PA14_05580 – Nucleotide-diphospho-sugar transferase, Pseudomonas aeruginosa

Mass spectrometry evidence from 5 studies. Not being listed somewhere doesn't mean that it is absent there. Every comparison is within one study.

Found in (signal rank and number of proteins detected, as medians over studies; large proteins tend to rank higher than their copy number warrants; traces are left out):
- cultured cells — rank 1500 of 2600 (4 studies, 970 to 1700)

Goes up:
- 24 h carbon starvation (after nitrogen starvation) vs 48 h nitrogen starvation, in Pseudomonas aeruginosa UCBPP-PA14 cells in MOPS minimal medium: 1.5-fold (n=4)
- nutrient-replete growth vs 48 h nitrogen starvation, in Pseudomonas aeruginosa UCBPP-PA14 cells in MOPS minimal medium: 6.4-fold (n=4)